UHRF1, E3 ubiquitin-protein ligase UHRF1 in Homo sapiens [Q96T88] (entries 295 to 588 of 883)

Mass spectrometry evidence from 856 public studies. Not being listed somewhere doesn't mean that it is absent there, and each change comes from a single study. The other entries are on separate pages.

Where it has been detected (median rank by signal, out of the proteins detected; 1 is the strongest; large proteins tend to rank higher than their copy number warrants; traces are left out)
- PANC-1 cells	no. 2500 of 7200 (4 studies, 2200 to 3700)
- giant cell tumor of bone cells	no. 2500 of 7000 (1 study)
- MFM223 and MDA-MB-231 cells	no. 2500 of 6900 (1 study)
- 786-O cells	no. 1400 of 2200 (1 study)
- NT2-D1 cells	no. 2100 of 4800 (1 study)
- KCNR cells	no. 2800 of 8700 (1 study)
- glioblastoma cells	no. 1800 of 3600 (3 studies, 1800 to 2000)
- neural stem cells	no. 2800 of 8400 (2 studies, 2400 to 3200)
- HK-2 cells	no. 2100 of 4600 (2 studies, 1700 to 2400)
- EGI-1 cells	no. 2300 of 5800 (1 study)
- GSC456 glioblastoma stem cells	no. 2600 of 7000 (1 study)
- SUM159PT cells	no. 2300 of 5600 (5 studies, 1300 to 3000)
- cancer-associated fibroblasts	no. 2500 of 6700 (2 studies, 2300 to 2700)
- A549 cells (Homo sapiens with Influenza B virus)	no. 2300 of 5300 (1 study)
- DLD-1 cells	no. 1900 of 3800 (8 studies, middle half 1500 to 2500)
- T47D cells	no. 2300 of 5200 (6 studies, 1700 to 2600)
- iPSC-derived neuronal cells	no. 2700 of 7600 (1 study)
- pancreatic cancer cells	no. 2500 of 6300 (3 studies, 1600 to 3500)
- CHME3 cells	no. 1900 of 3800 (1 study)
- N/TERT keratinocytes	no. 2200 of 4700 (1 study)
- HPDE cells	no. 1600 of 2500 (1 study)
- Expi293F cells	no. 1900 of 3400 (1 study)
- urothelial cells	no. 2800 of 7500 (1 study)
- iPSC-derived podocytes	no. 1900 of 3400 (1 study)
- mesenchymal stem cells	no. 2700 of 7200 (2 studies, 2700 to 2800)
- frontal lobe	no. 1800 of 3000 (1 study)
- WM239A cells	no. 2800 of 7200 (1 study)
- placenta barrier model	no. 2800 of 7200 (1 study)
- neural stem cell spheroids	no. 1700 of 2600 (1 study)
- LX-2 cells	no. 2800 of 7300 (2 studies, 2500 to 3100)
- SK-OV-3 cells	no. 2200 of 4400 (2 studies, 1400 to 3000)
- HFFF-TERT fibroblasts (Homo sapiens with human cytomegalovirus)	no. 2500 of 5800 (1 study)
- osteosarcoma cells	no. 2800 of 7100 (1 study)
- diffuse intrinsic pontine glioma cells	no. 1700 of 2600 (1 study)
- HBEC3-KT cells	no. 2200 of 4600 (1 study)
- A549 cells (Homo sapiens with Severe acute respiratory syndrome coronavirus 2)	no. 2600 of 6000 (2 studies, 1700 to 3500)
- LS174T cells	no. 2300 of 4700 (2 studies, 1500 to 3100)
- MUTZ-3 cells	no. 2200 of 4200 (1 study)
- MCF10A cells	no. 2600 of 6000 (6 studies, 1500 to 4300)
- A549 cells	no. 2800 of 7100 (18 studies, middle half 2300 to 3800)
- K029A cells	no. 2700 of 6600 (1 study)
- hematopoietic stem cells	no. 2000 of 3500 (1 study)
- Calu-3 cells	no. 2900 of 7400 (2 studies, 2300 to 3600)
- SNU-387 cells	no. 2700 of 6300 (2 studies, 2100 to 3300)
- KM12C cells	no. 2800 of 6800 (1 study)
- SK-MEL-2 cells	no. 3100 of 8000 (1 study)
- trophectoderm-like cells	no. 3200 of 8600 (1 study)
- TT cells	no. 3100 of 8100 (1 study)
- ECRF24 cells	no. 2000 of 3300 (1 study)
- AsPC-1 cells	no. 2500 of 5300 (2 studies, 2400 to 2700)
- HFF-1 cells	no. 2500 of 5400 (3 studies, 2300 to 5100)
- CD34+ hematopoietic stem/progenitor cells	no. 2900 of 7000 (1 study)
- ERα-CALUX cells	no. 2400 of 4700 (1 study)
- olfactory neuroepithelial cells	no. 1900 of 2900 (1 study)
- dermal microvascular endothelial cells	no. 2800 of 6700 (2 studies, 2000 to 3700)
- iPSC-derived astrocytes (Homo sapiens with JC polyomavirus)	no. 3000 of 7600 (1 study)
- HEK293A cells	no. 2300 of 4400 (1 study)
- MCF7 and T47D cells	no. 3000 of 7400 (1 study)
- iPSC-derived microglia	no. 2800 of 6500 (1 study)
- keratinocytes	no. 2300 of 4200 (2 studies, 1600 to 3000)
- breast	no. 2700 of 5900 (1 study)
- MNT-1 cells	no. 2700 of 5800 (2 studies, 2500 to 2900)
- ACHN cells	no. 2100 of 3400 (1 study)
- SK-MEL-239 cells	no. 2400 of 4700 (1 study)
- iPSC-derived midbrain progenitor cells	no. 2900 of 6700 (1 study)
- peripheral blood leukemia cells	no. 2700 of 5600 (3 studies, 2600 to 3200)
- vertebra	no. 2700 of 5700 (1 study)
- LM3 cells	no. 2600 of 5300 (1 study)
- pelvis	no. 2600 of 5400 (1 study)
- KMS-34 cells	no. 2500 of 4700 (1 study)
- kidney endothelial cells	no. 3300 of 8500 (1 study)
- telencephalic organoids	no. 2800 of 5900 (1 study)
- Patu-T cells	no. 1900 of 2800 (1 study)
- iPSC-derived neurons	no. 3200 of 7500 (4 studies, 1000 to 5400)
- cerebral organoids	no. 2700 of 5400 (5 studies, 1200 to 4100)
- colorectal cancer organoids	no. 2900 of 6300 (2 studies, 2400 to 3400)
- glioblastoma stem cells	no. 2000 of 2900 (2 studies, 1700 to 2300)
- 143B cells	no. 2500 of 4500 (1 study)
- patient-derived glioblastoma cells	no. 2400 of 4100 (1 study)
- low-density neutrophils	no. 2100 of 3200 (1 study)
- adipose-derived stem cells	no. 2100 of 3100 (1 study)
- induced neurons	no. 3300 of 7800 (2 studies, 3100 to 3600)
- IMR-90 cells	no. 3300 of 7500 (1 study)
- SK-BR-3 cells	no. 2800 of 5600 (1 study)
- SK-N-SH cells (Homo sapiens with Severe acute respiratory syndrome coronavirus 2)	no. 2600 of 4600 (1 study)
- T2 cells	no. 2600 of 4700 (1 study)
- Caco-2 cells (Homo sapiens with Severe acute respiratory syndrome coronavirus 2)	no. 2700 of 5100 (4 studies, 1400 to 3200)
- A549-hACE2 cells (Homo sapiens with Severe acute respiratory syndrome coronavirus 2)	no. 3100 of 6700 (1 study)
- SCC-25 cells	no. 2200 of 3300 (1 study)
- 22Rv1 cells	no. 2800 of 5200 (7 studies, 1400 to 4500)
- AGS cells	no. 2800 of 5300 (3 studies, 2500 to 3300)
- liver sinusoidal endothelial cells	no. 3200 of 6800 (1 study)
- iPSC-derived cardioids	no. 2600 of 4600 (1 study)
- iPSC-derived macrophages	no. 3700 of 9100 (1 study)
- EBC-1 cells	no. 3300 of 7100 (1 study)
- BT-474 cells	no. 2900 of 5600 (3 studies, 2200 to 3100)
- A549-ACE2 cells (Homo sapiens with Severe acute respiratory syndrome coronavirus 2)	no. 3000 of 5700 (3 studies, 1300 to 3800)
- Caki-2 cells	no. 2200 of 3300 (1 study)
- HFFF-TERT fibroblasts (Homo sapiens with Human betaherpesvirus 5)	no. 3300 of 7000 (2 studies, 2700 to 3900)
- A549-ACE2 cells	no. 3000 of 5700 (3 studies, 1100 to 3300)
- HCT-15 cells	no. 3000 of 5900 (2 studies, 2200 to 3800)
- pluripotent stem cell-derived neurons	no. 2500 of 4100 (1 study)
- iPS cells	no. 2600 of 4300 (3 studies, 2100 to 3000)
- BeWo b30 cells	no. 2500 of 4000 (1 study)
- HUVEC	no. 3700 of 8500 (3 studies, 3400 to 4400)
- urothelial tumor cells	no. 2400 of 3700 (1 study)
- A549-hACE2 cells	no. 3300 of 6700 (1 study)
- bone marrow mesenchymal stem cells	no. 3400 of 7100 (1 study)
- A549-ACE2 cells (Homo sapiens with Severe acute respiratory syndrome-related coronavirus)	no. 3000 of 5700 (1 study)
- skin fibroblasts	no. 2600 of 4100 (3 studies, 1400 to 3800)
- cholangiocytes	no. 3500 of 7500 (1 study)
- Huh1 cells	no. 3100 of 5900 (2 studies, 2500 to 3800)
- Caco-2 cells	no. 3200 of 6000 (4 studies, 2700 to 4200)
- lung endothelial cells	no. 3800 of 8500 (1 study)
- leukemic stem/progenitor cells	no. 3700 of 7800 (1 study)
- dermal fibroblasts	no. 3500 of 7100 (2 studies, 1200 to 5800)
- ChiPS4 cells	no. 2600 of 3900 (1 study)
- HFF cells infected with parasites (Toxoplasma gondii with Homo sapiens)	no. 2600 of 4000 (1 study)
- SW480 and SW620 cells	no. 2500 of 3700 (1 study)
- iPSC-derived cardiomyocyte differentiation culture	no. 2800 of 4400 (1 study)
- Calu-3 cells (Homo sapiens with Severe acute respiratory syndrome coronavirus 2)	no. 3600 of 7400 (3 studies, 2800 to 4800)
- double-positive cells	no. 3200 of 5800 (1 study)
- ES-2 cells	no. 3000 of 4800 (1 study)
- urothelial tumoroids	no. 2600 of 3800 (1 study)
- brain microvascular endothelial cells	no. 3100 of 5100 (4 studies, 2500 to 3500)
- A549 cells (Homo sapiens with Influenza A virus)	no. 3600 of 7100 (2 studies, 2600 to 4700)
- A-498 cells	no. 3800 of 7400 (1 study)
- LNCaP cells	no. 3600 of 6700 (3 studies, 3200 to 3800)
- low-grade serous ovarian carcinoma cell lines	no. 3200 of 5500 (1 study)
- PSN1 cells	no. 4200 of 8900 (1 study)
- HEL cells	no. 3300 of 5500 (1 study)
- HEK293T cells (Homo sapiens with Severe acute respiratory syndrome coronavirus 2)	no. 3300 of 5200 (1 study)
- head and neck squamous cell carcinoma tumor	no. 4300 of 9200 (1 study)
- OPM-2 cells	no. 4100 of 8100 (1 study)
- RCC4 cells	no. 3600 of 6300 (1 study)
- NCI-H292 cells	no. 3500 of 6000 (1 study)
- SW1463 cells	no. 4200 of 8600 (1 study)
- tonsil	no. 3300 of 5000 (1 study)
- HepAD38 cells	no. 3100 of 4400 (1 study)
- iPSC-derived neural cells	no. 4200 of 8300 (1 study)
- umbilical vein endothelial cells	no. 3200 of 4700 (2 studies, 2000 to 4400)
- LNCaP AI cells	no. 3800 of 6700 (1 study)
- AML blasts	no. 3600 of 5800 (2 studies, 2800 to 4300)
- MEG-01 cells	no. 4100 of 7400 (1 study)
- pluripotent stem cells	no. 3600 of 5600 (1 study)
- lung	no. 4500 of 8800 (3 studies, 2500 to 6700)
- colon organoids	no. 4200 of 7500 (1 study)
- bronchial epithelial cells (Homo sapiens with Severe acute respiratory syndrome coronavirus 2)	no. 3600 of 5400 (1 study)
- HPAF-II cells	no. 3400 of 4900 (1 study)
- THP-1 macrophages	no. 3600 of 5200 (4 studies, 3300 to 4000)
- pelvis bone marrow	no. 3700 of 5500 (1 study)
- mobilized peripheral blood CD34+ cells	no. 4500 of 8300 (1 study)
- THP-1 macrophages (Homo sapiens with Vaccinia virus)	no. 4200 of 7200 (1 study)
- tumor	no. 3900 of 6200 (1 study)
- bronchial epithelial cells (Homo sapiens with Severe acute respiratory syndrome-related coronavirus)	no. 3700 of 5400 (1 study)
- soleus muscle	no. 3900 of 5800 (1 study)
- osteoblasts	no. 4300 of 7100 (1 study)
- enteroids	no. 4100 of 6300 (1 study)
- iPSC-derived endothelial cells	no. 4300 of 6700 (1 study)
- neurons	no. 4000 of 5800 (1 study)
- HFFF2 cells	no. 4300 of 6700 (1 study)
- liver endothelial cells	no. 4800 of 8400 (1 study)
- metastatic pancreatic ductal adenocarcinoma tumor	no. 4500 of 7000 (1 study)
- pericytes (Homo sapiens with Human immunodeficiency virus 1 with Severe acute respiratory syndrome coronavirus 2)	no. 4400 of 6500 (1 study)
- kidney tubular epithelial cells	no. 5300 of 9200 (1 study)
- H460 cells	no. 4500 of 6500 (1 study)
- cardiac endothelial cells	no. 5100 of 8400 (1 study)
- LP-1 cells	no. 5000 of 8100 (1 study)
- blood outgrowth endothelial cells	no. 5100 of 8300 (1 study)
- jejunal enteroids	no. 4600 of 6700 (1 study)
- VCaP cells	no. 4800 of 7100 (1 study)
- melanoma cells	no. 5000 of 7400 (1 study)
- colorectal tumor	no. 6000 of 10000 (1 study)
- ARPE-19 cells	no. 5500 of 8300 (1 study)

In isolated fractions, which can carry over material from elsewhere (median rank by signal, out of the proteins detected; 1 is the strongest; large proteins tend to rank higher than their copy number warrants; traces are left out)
- REH cells, nucleus	no. 19 of 1400 (1 study)
- fibroblasts, nucleus	no. 180 of 6600 (1 study)
- fibroblasts, nucleus (Homo sapiens with Murine respirovirus)	no. 210 of 6600 (1 study)
- HEK293 cells, chromatin	no. 210 of 4500 (1 study)
- BLaER1 cells, chromatin	no. 220 of 4800 (1 study)
- KBM-7 cells, chromatin	no. 190 of 3200 (1 study)
- Jurkat cells, nucleus	no. 190 of 1900 (1 study)
- HL-60 cells, nucleus	no. 250 of 1900 (1 study)
- BV-173 cells, cell surface	no. 300 of 2500 (1 study)
- BEAS-2B cells, nucleus	no. 370 of 3600 (1 study)
- RPE1 cells, chromatin	no. 440 of 4600 (1 study)
- RS4;11 cells, cell surface	no. 350 of 2600 (1 study)
- REH cells, cell surface	no. 330 of 2300 (1 study)
- HEK293F cells, nucleus	no. 520 of 5100 (1 study)
- SUP-B15 cells, cell surface	no. 360 of 2300 (1 study)
- U2OS cells, chromatin	no. 480 of 3600 (2 studies, 460 to 500)
- Huh7 cells, nucleus	no. 550 of 4200 (1 study)
- HAP1 cells, nucleus	no. 420 of 2400 (1 study)
- HEK293 cells, Sarkosyl-soluble fraction	no. 520 of 3300 (1 study)
- BEL-1 cells, cell surface	no. 450 of 2300 (1 study)
- HCT116 cells, nucleus	no. 550 of 3100 (4 studies, 240 to 640)
- KOPN-8 cells, cell surface	no. 500 of 2100 (1 study)
- kidney organoids, extracellular matrix	no. 710 of 3500 (1 study)
- SEM cells, cell surface	no. 620 of 2400 (1 study)
- kidney organoids, cellular fraction	no. 890 of 4100 (1 study)
- HEK293 cells, nucleoplasm	no. 1000 of 4000 (1 study)
- glioblastoma cells, mitochondria-associated membranes	no. 1400 of 7500 (1 study)
- LS1034 cells, culture medium	no. 1300 of 5700 (1 study)
- iPSC-derived cardiac fibroblast matrix, decellularized extracellular matrix	no. 1500 of 5700 (1 study)
- MDA-MB-231 cells, nucleus	no. 1400 of 4600 (1 study)
- fibroblasts, organelles	no. 1800 of 6700 (1 study)
- IMR-90 cells, insoluble fraction	no. 2000 of 7300 (1 study)

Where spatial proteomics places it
- nucleus	NCI-H1568 cells, NCI-H1975 cells, NCI-H2009 cells, NCI-H727 cells, U2OS cells, HEK293 cells
- chromatin	U2OS cells, THP-1 cells, CFBE41o- cells

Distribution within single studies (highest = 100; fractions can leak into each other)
- bone cancer cell lines 100, haematopoietic and lymphoid cancer cell lines 57, upper aerodigestive tract cancer cell lines 56, urinary tract cancer cells 53, down to pleura cancer cell lines 17
- MDA-MB-453 cells 100, HCC2157 cells 80, BT-549 cells 65, MDA-MB-231 cells 62, down to SUM185PE cells 43
- embryoid bodies 100, induced pluripotent stem cells 51, foreskin fibroblasts 48
- embryonic stem cells 100, foreskin fibroblasts 68, embryoid bodies 53
- REH cells cell surface 100, SUP-B15 cells cell surface 78, RS4;11 cells cell surface 78, BEL-1 cells cell surface 47, down to EBV B lymphoblastoid cells cell surface 5
- RS4;11 cells 100, EOL-1 cells 51, OCI-AML2 cells 48, UT-7 cells 47, down to SET-2 cells 11
- SK-MEL-1 cells 100, SH-4 cells 76, RPMI-7951 cells 69, SK-MEL-3 cells 45, down to G-361 cells 38
- KYSE-270 cells 100, SU.86.86 cells 51, COR-L24 cells 42, TT cells 22
- HFE cells 100, MKN cells 44, NUGC cells 42
- induced pluripotent stem cells 100, HUVEC 13, iPSC-derived endothelial cells 8
- fractions of trophectoderm stem cells: whole 100
- HCT116 cells 100, RPE1 cells 62, HEK293T cells 59, U2OS cells 42
- HLF cells 100, HepG2 cells 84, HLE cells 84, PH5CH hepatocytes 69, down to PLC/PRF/5 cells 15
- LPS141 cells 100, A431 cells 75, Jurkat cells 73, SK-MEL-147 cells 72, down to K562 cells 30
- MIA PaCa-2 cells 100, HPAC cells 95, SW1990 cells 92, Panc 10.05 cells 90, down to AsPC-1 cells 41
- HEK293 cells 100, MCF7 cells 64, Jurkat cells 62, K562 cells 56, down to LNCaP cells 3
- HLF cells 100, HepG2 cells 85, HLE cells 84, PH5CH cells 68, down to PLC/PRF/5 cells 15
- NCI-H23 cells culture medium 100, NCI-H1975 cells culture medium 54, NCI-H1437 cells culture medium 37
- fractions of neural stem cells: nucleus 100, whole 19, cytosol 3
- NOMO-1 cells 100, MOLM-16 cells 73, K562 cells 34

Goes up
- primary human brain astrocytes cultured from healthy cortical tissue | HIV-1 and SARS-CoV-2 co-infection vs mock | 1.4x (n=3)
- primary B cells isolated from human peripheral blood and cultured | EBV infection (2 days) vs uninfected | 2.5x (n=3)
- primary B cells isolated from human peripheral blood and cultured | EBV infection (4 days) vs uninfected | 15x (n=3)
- primary B cells isolated from human peripheral blood and cultured | EBV infection (7 days) vs uninfected | 10x (n=3)
- primary B cells isolated from human peripheral blood and cultured | EBV infection (14 days) vs uninfected | 7.4x (n=3)
- primary B cells isolated from human peripheral blood and cultured | EBV infection (28 days) vs uninfected | 5.5x (n=3)
- primary normal human bronchial epithelial cells (NHBE) grown in culture | SARS-CoV-2 infection vs mock, both vehicle-treated | 1.6x (n=6)
- colon tissue from colorectal cancer patients | colorectal cancer tumor vs adjacent normal tissue | 3.4x (n=45)
- colorectal carcinoma tissue vs colorectal adenoma tissue | colorectal cancer vs adenoma | 1.7x (n=30)
- cultured human cells (FamC set) | Torin plus CK2 inhibitor vs Torin alone | 1.4x (n=4)
- cultured human cells (FamB set) | Torin plus CK2 inhibitor vs Torin alone | 1.5x (n=4)
- embryoid bodies differentiated from human hi12 iPSCs vs human hi12 induced pluripotent stem cells | embryoid bodies vs iPSCs | 1.9x (n=3)
- crude chromatin fraction of human HEK293 cells | heat shock vs control | 3.9x (n=3)
- crude chromatin fraction of human HEK293 cells | heat shock followed by recovery vs control | 3.3x (n=3)
- human HEK293T cells | chronic heat stress 39 °C for 1 day vs 37 °C, wild type | 1.8x (n=3)
- human HEK293T cells | chronic heat stress 39 °C for 4 days vs 37 °C, wild type | 1.5x (n=3)
- human HEK293T cells | MG132 vs DMSO in complete medium | 2.2x (n=4)
- human HEK293T cells | MLN4924 vs DMSO in complete medium | 2.9x (n=4)
- human HEK293T cells | MG132 vs DMSO in cysteine-free medium | 2.9x (n=4)
- human HEK293T cells | MLN4924 vs DMSO in cysteine-free medium | 1.6x (n=4)
- human HFF-1 foreskin fibroblasts | HCMV infection (72 h) vs mock, in wild-type cells | 5.3x (n=4)
- human HFF-1 foreskin fibroblasts | HCMV infection (48 h) vs mock, in ZAP knockout cells | 2.7x (n=4)
- human HFF-1 foreskin fibroblasts | HCMV infection (72 h) vs mock, in ZAP knockout cells | 6.9x (n=4)
- human hTERT-RPE-1 cells synchronised with palbociclib | 6 h (S phase) vs 0 h after release from palbociclib arrest | 2x (n=2)
- human hTERT-RPE-1 cells synchronised with palbociclib | 10 h (G2) vs 0 h after release from palbociclib arrest | 1.9x (n=2)
- human hTERT-RPE-1 cells synchronised with palbociclib | 15 h (M/early G1) vs 0 h after release from palbociclib arrest | 1.8x (n=2)
- day-12 induced neurons derived from human H9 embryonic stem cells | FAM134A/B/C, TEX264 and CCPG1 quintuple knockout vs wild type | 1.5x (n=3)
- day-12 induced neurons derived from human H9 embryonic stem cells | CCPG1 loss added to FAM134A/B/C and TEX264 quadruple knockout (quintuple vs quadruple knockout) | 1.5x (n=3)
- day-12 induced neurons derived from human H9 embryonic stem cells | ATG12 knockout vs wild type | 1.3x (n=3)
- human induced pluripotent stem cells 201B7 vs human dermal fibroblasts HDF1388 in culture | iPSC 201B7 vs parental dermal fibroblasts | 4.6x (n=3)
- human ChiPS4 induced pluripotent stem cells | ML792 (400 nM, 48 h) vs DMSO vehicle | 2.2x (n=4)
- human induced pluripotent stem cells differentiated into keratinocytes in culture | passage 0 vs day 17 of differentiation | 1.8x (n=5)
- human KOLF2.1J iPSCs differentiated into neurons in culture | day 3 of neuronal differentiation vs undifferentiated iPSCs | 1.7x (n=5)
- human NGN3-inducible iPSC-derived neurons (NGN3m line) differentiated in culture | day 3 vs day 0 of doxycycline-induced NGN3 differentiation | 2.2x (n=3)
- human K029A melanoma cells | chronic BRAF-inhibitor resistant vs parental, both DMSO-treated | 2.1x (n=3)
- human K029A melanoma cells | pitavastatin plus GGPP vs pitavastatin alone, in BRAF-inhibitor resistant cells | 1.9x (n=3)
- human K562 cells | 10-fold excess cysteine vs complete medium (24 h) | 1.8x (n=4)
- human KGN granulosa tumor cells | PUM2 siRNA vs non-targeting siRNA | 2.7x (n=3)
- early-stage non-small cell lung cancer tumours | squamous cell carcinoma vs adenocarcinoma | 1.4x (n=32)
- early-stage non-small cell lung cancer tumours | large cell carcinoma vs adenocarcinoma | 1.3x (n=22)
- early-stage non-small cell lung cancer tumours | large cell neuroendocrine carcinoma vs adenocarcinoma | 3x (n=10)
- human MCF-7 breast cancer cells FACS-sorted from 3D spheroids | co-culture with neural progenitor cells vs spheroids alone | 1.7x (n=4)
- human MCF7 breast cancer cells | long-term estrogen-deprived (LTED) vs parental, both serum-starved and unstimulated | 1.7x (n=3)
- human MDA-MB-231 breast cancer cells | Melbourne Medium vs conventional DMEM, both in 2D culture | 1.8x (n=4)
- human MDA-MB-231 breast cancer cells | CX-5461 (18 h) vs untreated | 1.6x (n=5)
- human MDA-MB-231 breast cancer cells vs human MCF-10A breast epithelial cells | MDA-MB-231 triple-negative breast cancer cells vs non-tumorigenic MCF-10A cells | 2.3x (n=9)
- mitochondria isolated from COX4I1-knockout human MOLM-13 leukemia cells | wild-type COX4I1 cDNA vs empty vector | 1.8x (n=3)
- 3D neural stem cell spheroids derived from human SBAD2 iPSCs by neural induction vs human SBAD2 induced pluripotent stem cells | day 21 neural stem cells vs day 0 iPSCs | 1.6x (n=5)
- human OCI-Ly8 diffuse large B cell lymphoma cells | DOT1L inhibitor plus EZH2 inhibitor vs DMSO | 1.8x (n=4)
- neurons differentiated from human pluripotent stem cells | fragile X syndrome vs control | 1.8x (n=4)
- laser-microdissected cells from formalin-fixed prostate tissue of a patient with signet ring cell carcinoma | signet ring carcinoma cells vs non-cancerous epithelial cells | quantified only in signet ring cells (n=3)
- human induced pluripotent stem cell-derived retinal pigment epithelium monolayers | 12 h after enzymatic dissociation vs undissociated monolayer | 1.7x (n=3)
- human induced pluripotent stem cell-derived retinal pigment epithelium monolayers | 48 h after enzymatic dissociation vs undissociated monolayer | 2.1x (n=3)
- human RPE1 cells arrested in G1 with palbociclib | palbociclib alone (enlarged) vs palbociclib plus Torin1 for 6 days | 1.4x (n=3)
- human SK-N-BE2 neuroblastoma cells | VZV infection (22 h) vs uninfected | 1.6x (n=4)
- human SK-N-BE2 neuroblastoma cells | VZV infection (30 h) vs uninfected | 1.8x (n=4)
- human U251 glioblastoma cells under continuous temozolomide treatment | temozolomide for 6 days vs untreated | 1.8x (n=5)
- culture supernatant of human U937 cells | TNF plus Smac mimetic plus IDN-6556 (7 h) vs untreated | 1.9x (n=4)

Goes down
- human 1BR3-hTERT immortalized fibroblasts | 6 Gy irradiation (48 h) vs untreated, in PBRM1 knockout cells | 3.5x (n=2)
- human 22Rv1 prostate cancer cells | PeS-9 (4 µM, 48 h) vs DMSO vehicle | 1.9x (n=3)
- human A375 melanoma cells | auranofin vs untreated control | 1.7x (n=3)
- human A375 melanoma cells | vemurafenib (24 h) vs untreated | 5.4x (n=3)
- human A375 melanoma cells | riboflavin-deficient vs 1 µM riboflavin medium, 144 h | 2.7x (n=5)
- human A431 epidermoid carcinoma cells | gefitinib (48 h) vs untreated, both with control siRNA | 1.8x (n=3)
- human A431 epidermoid carcinoma cells | gefitinib (48 h) vs untreated, both with BCL6 siRNA | 1.4x (n=3)
- human A549 lung adenocarcinoma cells | bleomycin (60 ug/mL, 72 h) vs DMSO control | 2.7x (n=5)